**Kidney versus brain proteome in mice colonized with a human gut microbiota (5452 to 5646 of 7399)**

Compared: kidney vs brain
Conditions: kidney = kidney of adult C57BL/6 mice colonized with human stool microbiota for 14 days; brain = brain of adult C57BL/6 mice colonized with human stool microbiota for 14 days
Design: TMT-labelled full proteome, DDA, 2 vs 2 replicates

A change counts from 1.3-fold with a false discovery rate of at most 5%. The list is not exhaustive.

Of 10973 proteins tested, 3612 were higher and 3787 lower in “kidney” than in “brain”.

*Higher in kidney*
Hspa14 (Heat shock 70 kDa protein 14) [Q99M31] [1.5×]
Msrb3 (Methionine-R-sulfoxide reductase B3, mitochondrial) [Q8BU85] [1.5×]
Hars2 (Histidine--tRNA ligase, mitochondrial) [Q99KK9] [1.5×]
Mat2a (S-adenosylmethionine synthase isoform type-2) [Q3THS6] [1.5×]
Zgpat (Zinc finger CCCH-type with G patch domain-containing protein) [Q8VDM1] [1.5×]
Dgat2 (Diacylglycerol O-acyltransferase 2) [Q9DCV3] [1.5×]
Zcchc8 (Zinc finger CCHC domain-containing protein 8) [Q9CYA6] [1.5×]
Spon2 (Spondin-2) [Q8BMS2] [1.5×]
Metap1 (Methionine aminopeptidase 1) [Q8BP48] [1.5×]
Nars2 (Asparaginyl-tRNA synthetase) [Q8BGV0] [1.5×]
Vps4b (Vacuolar protein sorting-associated protein 4B) [P46467] [1.5×]
Rbms1 (RNA-binding motif, single-stranded-interacting protein 1) [Q91W59] [1.5×]
Fbl (rRNA 2'-O-methyltransferase fibrillarin) [P35550] [1.5×]
Xpnpep1 (Xaa-Pro aminopeptidase 1) [Q6P1B1] [1.5×]
Pik3cg (Phosphatidylinositol 4,5-bisphosphate 3-kinase catalytic subunit gamma isoform) [Q9JHG7] [1.5×]
Uqcrc2 (Cytochrome b-c1 complex subunit 2, mitochondrial) [Q9DB77] [1.5×]
Sgpl1 (Sphingosine-1-phosphate lyase 1) [Q8R0X7] [1.5×]
Eif5b (Eukaryotic translation initiation factor 5B) [Q05D44] [1.5×]
Etf1 (Eukaryotic peptide chain release factor subunit 1) [Q8BWY3] [1.5×]
Polr1a (DNA-directed RNA polymerase I subunit RPA1) [O35134] [1.5×]
Mppe1 (Metallophosphoesterase 1) [Q80XL7] [1.5×]
Dok3 (Docking protein 3) [Q9QZK7] [1.5×]
Tram1 (Translocating chain-associated membrane protein 1) [Q91V04] [1.5×]
Mpst (3-mercaptopyruvate sulfurtransferase) [Q99J99] [1.5×]
Tm9sf4 (Transmembrane 9 superfamily member 4) [Q8BH24] [1.5×]
Plekha3 (Pleckstrin homology domain-containing family A member 3) [Q9ERS4] [1.5×]
Errfi1 (ERBB receptor feedback inhibitor 1) [Q99JZ7] [1.5×]
Timm44 (Mitochondrial import inner membrane translocase subunit TIM44) [O35857] [1.5×]
Prelid1 (PRELI domain-containing protein 1, mitochondrial) [Q8R107] [1.5×]
Nt5c3a (Cytosolic 5'-nucleotidase 3A) [Q9D020] [1.5×]
Irak3 (Interleukin-1 receptor-associated kinase 3) [Q8K4B2] [1.5×]
Tmem59 (Transmembrane protein 59) [Q9QY73] [1.5×]
Cox7b (Cytochrome c oxidase subunit 7B, mitochondrial) [P56393] [1.5×]
Iqce (IQ domain-containing protein E) [Q6PCQ0] [1.5×]
Cdc123 (Translation initiation factor eIF2 assembly protein) [Q8CII2] [1.5×]
Mrpl18 (Large ribosomal subunit protein uL18m) [Q9CQL5] [1.5×]
Hfe (Hereditary hemochromatosis protein homolog) [P70387] [1.5×]
Ripk3 (Receptor-interacting serine/threonine-protein kinase 3) [Q9QZL0] [1.5×]
Gnl3 (Guanine nucleotide-binding protein-like 3) [Q8CI11] [1.5×]
Ddb2 (DNA damage-binding protein 2) [Q99J79] [1.5×]
Rps16 (Small ribosomal subunit protein uS9) [P14131] [1.5×]
Uqcrc1 (Cytochrome b-c1 complex subunit 1, mitochondrial) [Q9CZ13] [1.5×]
Zdhhc4 (Palmitoyltransferase ZDHHC4) [Q9D6H5] [1.5×]
Selenos (Selenoprotein S) [Q9BCZ4] [1.5×]
Snx7 (Sorting nexin-7) [Q9CY18] [1.5×]
Tbrg4 (FAST kinase domain-containing protein 4) [Q91YM4] [1.5×]
Tmed3 (Transmembrane emp24 domain-containing protein 3) [Q78IS1] [1.5×]
Lysmd3 (LysM and putative peptidoglycan-binding domain-containing protein 3) [Q99LE3] [1.5×]
Rpl3 (Large ribosomal subunit protein uL3) [P27659] [1.5×]
Sall1 (Sal-like protein 1) [Q9ER74] [1.5×]
Irf2 (Interferon regulatory factor 2) [P23906] [1.5×]
Tec (Tyrosine-protein kinase Tec) [P24604] [1.5×]
Ndufs8 (NADH dehydrogenase [ubiquinone] iron-sulfur protein 8, mitochondrial) [Q8K3J1] [1.5×]
Rps10 (Small ribosomal subunit protein eS10) [P63325] [1.5×]
Pcolce (Procollagen C-endopeptidase enhancer 1) [Q61398] [1.5×]
Rps3a (Small ribosomal subunit protein eS1) [P97351] [1.5×]
Foxred1 (FAD-dependent oxidoreductase domain-containing protein 1) [Q3TQB2] [1.5×]
Uqcrq (Cytochrome b-c1 complex subunit 8) [Q9CQ69] [1.5×]
Pus7 (Pseudouridylate synthase 7 homolog) [Q91VU7] [1.5×]
Syap1 (Synapse-associated protein 1) [Q9D5V6] [1.5×]
Clca3a1 (Calcium-activated chloride channel regulator 3A-1) [Q9QX15] [1.5×]
Tmem175 (Endosomal/lysosomal proton channel TMEM175) [Q9CXY1] [1.5×]
Sox17 (Transcription factor SOX-17) [Q61473] [1.5×]
Ndufa6 (NADH dehydrogenase [ubiquinone] 1 alpha subcomplex subunit 6) [Q9CQZ5] [1.5×]
Ccar1 (Cell division cycle and apoptosis regulator protein 1) [Q8CH18] [1.5×]
Bag1 (BAG family molecular chaperone regulator 1) [Q60739] [1.5×]
P03977 (Ig kappa chain V-III region 50S10.1) [1.5×]
Tmem109 (Voltage-gated monoatomic cation channel TMEM109) [Q3UBX0] [1.5×]
Fundc2 (FUN14 domain-containing protein 2) [Q9D6K8] [1.5×]
Alkbh7 (Alpha-ketoglutarate-dependent dioxygenase alkB homolog 7, mitochondrial) [Q9D6Z0] [1.5×]
Mtnd5 (NADH-ubiquinone oxidoreductase chain 5) [P03921] [1.5×]
Hist2h2aa1 (Histone H2A type 2-A) [Q6GSS7] [1.5×]
Mtif2 (Translation initiation factor IF-2, mitochondrial) [Q91YJ5] [1.5×]
Rac2 (Ras-related C3 botulinum toxin substrate 2) [Q05144] [1.5×]
Nhs (NHS actin-remodeling regulator) [B1AV60] [1.5×]
Rps6 (Small ribosomal subunit protein eS6) [P62754] [1.5×]
Mt-Cyb (Cytochrome b) [P00158] [1.5×]
Rpl37a (Large ribosomal subunit protein eL43) [P61514] [1.5×]
Ifi47 (GTP-binding protein) [Q61635] [1.5×]
Cep104 (Centrosomal protein of 104 kDa) [Q80V31] [1.5×]
Hdac1 (Histone deacetylase 1) [O09106] [1.5×]
Dmac1 (Distal membrane-arm assembly complex protein 1) [Q9CQ00] [1.5×]
Kmt2e (Inactive histone-lysine N-methyltransferase 2E) [Q3UG20] [1.5×]
Rpl14 (Large ribosomal subunit protein eL14) [Q9CR57] [1.5×]
Dock1 (Dedicator of cytokinesis protein 1) [Q8BUR4] [1.5×]
Prkaa2 (5'-AMP-activated protein kinase catalytic subunit alpha-2) [Q8BRK8] [1.5×]
Arfgap3 (ADP-ribosylation factor GTPase-activating protein 3) [Q9D8S3] [1.5×]
Aco2 (Aconitate hydratase, mitochondrial) [Q99KI0] [1.5×]
Rps28 (Small ribosomal subunit protein eS28) [P62858] [1.5×]
Plxnb2 (Plexin-B2) [B2RXS4] [1.5×]
Ndufs5 (NADH dehydrogenase [ubiquinone] iron-sulfur protein 5) [Q99LY9] [1.5×]
Dph5 (Diphthine methyl ester synthase) [Q9CWQ0] [1.5×]
Sytl4 (Synaptotagmin-like protein 4) [Q9R0Q1] [1.5×]
Ces1 (Liver carboxylesterase 1) [Q8VCC2] [1.5×]
Evc2 (Limbin) [Q8K1G2] [1.5×]
Slc25a19 (Mitochondrial thiamine pyrophosphate carrier) [Q9DAM5] [1.5×]
Ndufv1 (NADH dehydrogenase [ubiquinone] flavoprotein 1, mitochondrial) [Q91YT0] [1.5×]
Snx21 (Sorting nexin-21) [Q3UR97] [1.5×]

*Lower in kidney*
Xpo6 (Exportin-6) [Q924Z6] [1.7×]
Lhpp (Phospholysine phosphohistidine inorganic pyrophosphate phosphatase) [Q9D7I5] [1.7×]
Nkain4 (Sodium/potassium-transporting ATPase subunit beta-1-interacting protein 4) [Q9JMG4] [1.7×]
Arc (Activity-regulated cytoskeleton-associated protein) [Q9WV31] [1.7×]
Gm12185 (Predicted gene 12185) [Q5NCB2] [1.7×]
Ddx19b (RNA helicase) [Q8BZY3] [1.7×]
Ptrhd1 (Putative peptidyl-tRNA hydrolase PTRHD1) [D3Z4S3] [1.7×]
Raver2 (Ribonucleoprotein PTB-binding 2) [Q7TPD6] [1.7×]
Rabgap1 (Rab GTPase-activating protein 1) [A2AWA9] [1.7×]
Ttc39a (Tetratricopeptide repeat protein 39A) [A2ACP1] [1.7×]
Susd5 (Sushi domain-containing 5) [G3UW60] [1.7×]
Ipo7 (Importin-7) [Q9EPL8] [1.7×]
Zrsr2-ps1 (U2 small nuclear ribonucleoprotein auxiliary factor 35 kDa subunit-related protein 2-like) [Q64707] [1.7×]
Aip (AH receptor-interacting protein) [O08915] [1.7×]
Glipr2 (Golgi-associated plant pathogenesis-related protein 1) [Q9CYL5] [1.7×]
Txndc16 (Thioredoxin domain-containing protein 16) [Q7TN22] [1.7×]
Lyar (Cell growth-regulating nucleolar protein) [Q08288] [1.7×]
Ola1 (Obg-like ATPase 1) [Q9CZ30] [1.7×]
Fus (RNA-binding protein FUS) [P56959] [1.7×]
Mfn2 (Mitofusin-2) [Q80U63] [1.7×]
Vps37b (Vacuolar protein sorting-associated protein 37B) [Q8R0J7] [1.7×]
Vma22 (Vacuolar ATPase assembly protein VMA22) [Q8VE99] [1.7×]
Brox (BRO1 domain-containing protein BROX) [Q8K2Q7] [1.7×]
Rabl6 (Rab-like protein 6) [Q5U3K5] [1.7×]
Ankmy2 (Ankyrin repeat and MYND domain-containing protein 2) [Q3TPE9] [1.7×]
Dnajc24 (DnaJ homolog subfamily C member 24) [Q91ZF0] [1.7×]
Rftn1 (Raftlin) [Q6A0D4] [1.7×]
Znf219 (Zinc finger protein 219) [Q6IQX8] [1.7×]
Actn1 (Alpha-actinin-1) [Q7TPR4] [1.7×]
Ckap4 (Cytoskeleton-associated protein 4) [Q8BMK4] [1.7×]
Lrp8 (Low-density lipoprotein receptor-related protein 8) [Q924X6] [1.7×]
Cstf2t (Cleavage stimulation factor subunit 2 tau variant) [Q8C7E9] [1.7×]
Coro1c (Coronin-1C) [Q9WUM4] [1.7×]
Dcaf6 (DDB1- and CUL4-associated factor 6) [Q9DC22] [1.7×]
G3bp2 (Ras GTPase-activating protein-binding protein 2) [P97379] [1.7×]
Junb (Transcription factor JunB) [P09450] [1.7×]
Grik5 (Glutamate receptor ionotropic, kainate 5) [Q61626] [1.7×]
Tbcb (Tubulin-folding cofactor B) [Q9D1E6] [1.7×]
Ctif (CBP80/20-dependent translation initiation factor) [Q6PEE2] [1.7×]
Ccdc85c (Coiled-coil domain-containing protein 85C) [E9Q6B2] [1.7×]
Zmat3 (Zinc finger matrin-type protein 3) [O54836] [1.7×]
Stk17b (Serine/threonine-protein kinase 17B) [Q8BG48] [1.7×]
Cfap300 (Cilia- and flagella-associated protein 300) [Q8CC70] [1.7×]
Azi2 (5-azacytidine-induced protein 2) [Q9QYP6] [1.7×]
Sipa1l3 (Signal-induced proliferation-associated 1-like protein 3) [G3X9J0] [1.7×]
Trappc13 (Trafficking protein particle complex subunit 13) [Q3TIR1] [1.7×]
Vcpkmt (Protein N-lysine methyltransferase METTL21D) [Q8C436] [1.7×]
Ykt6 (Synaptobrevin homolog YKT6) [Q9CQW1] [1.7×]
Pde4a (3',5'-cyclic-AMP phosphodiesterase 4A) [O89084] [1.7×]
Txndc9 (Thioredoxin domain-containing protein 9) [Q9CQ79] [1.6×]
Foxg1 (Forkhead box protein G1) [Q60987] [1.6×]
Plekhg1 (Pleckstrin homology domain-containing, family G (with RhoGef domain) member 1) [A0A5F8MPP0] [1.6×]
Mapk9 (Mitogen-activated protein kinase 9) [Q9WTU6] [1.6×]
Plxnb3 (Plexin-B3) [Q9QY40] [1.6×]
Gps1 (COP9 signalosome complex subunit 1) [Q99LD4] [1.6×]
Shisa8 (Protein shisa-8) [J3QNX5] [1.6×]
Rora (Nuclear receptor ROR-alpha) [P51448] [1.6×]
Ppp1r3c (Protein phosphatase 1 regulatory subunit 3C) [Q7TMB3] [1.6×]
Rab3gap1 (Rab3 GTPase-activating protein catalytic subunit) [Q80UJ7] [1.6×]
Ulk1 (Serine/threonine-protein kinase ULK1) [O70405] [1.6×]
Tbc1d9 (TBC1 domain family member 9) [Q3UYK3] [1.6×]
Prps1 (Ribose-phosphate pyrophosphokinase 1) [Q9D7G0] [1.6×]
Cacybp (Calcyclin-binding protein) [Q9CXW3] [1.6×]
Nae1 (NEDD8-activating enzyme E1 regulatory subunit) [Q8VBW6] [1.6×]
Ppm1a (Protein phosphatase 1A) [P49443] [1.6×]
Wdr20 (WD repeat-containing protein 20) [Q3UWE6] [1.6×]
Cops6 (COP9 signalosome complex subunit 6) [O88545] [1.6×]
Thap12 (52 kDa repressor of the inhibitor of the protein kinase) [Q9CUX1] [1.6×]
Q9CWU4 (UPF0690 protein C1orf52 homolog) [1.6×]
Cfap20dc (Protein CFAP20DC) [Q6P2K3] [1.6×]
Celsr2 (Cadherin EGF LAG seven-pass G-type receptor 2) [Q9R0M0] [1.6×]
Trappc10 (Trafficking protein particle complex subunit 10) [Q3TLI0] [1.6×]
Bles03 (UPF0696 protein C11orf68 homolog) [Q8VD62] [1.6×]
Snx27 (Sorting nexin-27) [Q3UHD6] [1.6×]
Mcf2l (Guanine nucleotide exchange factor DBS) [Q64096] [1.6×]
Capzb (F-actin-capping protein subunit beta) [P47757] [1.6×]
Tmem134 (Transmembrane protein 134) [Q8R0J4] [1.6×]
Ap3s1 (AP-3 complex subunit sigma-1) [Q9DCR2] [1.6×]
Arl3 (ADP-ribosylation factor-like protein 3) [Q9WUL7] [1.6×]
Frs3 (Fibroblast growth factor receptor substrate 3) [Q91WJ0] [1.6×]
Cblb (E3 ubiquitin-protein ligase CBL-B) [Q3TTA7] [1.6×]
Fign (Fidgetin) [Q9ERZ6] [1.6×]
Abhd17a (Alpha/beta hydrolase domain-containing protein 17A) [Q99JW1] [1.6×]
Rbsn (Rabenosyn-5) [Q80Y56] [1.6×]
Dlg1 (Disks large homolog 1) [Q811D0] [1.6×]
Cep97 (Centrosomal protein of 97 kDa) [Q9CZ62] [1.6×]
Ctu1 (Cytoplasmic tRNA 2-thiolation protein 1) [Q99J10] [1.6×]
Gphn (Gephyrin) [Q8BUV3] [1.6×]
Minar1 (Major intrinsically disordered Notch2-binding receptor 1) [Q8K3V7] [1.6×]
Pir (Pirin) [Q9D711] [1.6×]
Prmt2 (Protein arginine N-methyltransferase 2) [Q9R144] [1.6×]
Otof (Otoferlin) [Q9ESF1] [1.6×]
Otc (Ornithine transcarbamylase, mitochondrial) [P11725] [1.6×]
Tgs1 (Trimethylguanosine synthase) [Q923W1] [1.6×]
Aldh1a2 (Retinal dehydrogenase 2) [Q62148] [1.6×]
Arg1 (Arginase-1) [Q61176] [1.6×]
Bach1 (Transcription regulator protein BACH1) [P97302] [1.6×]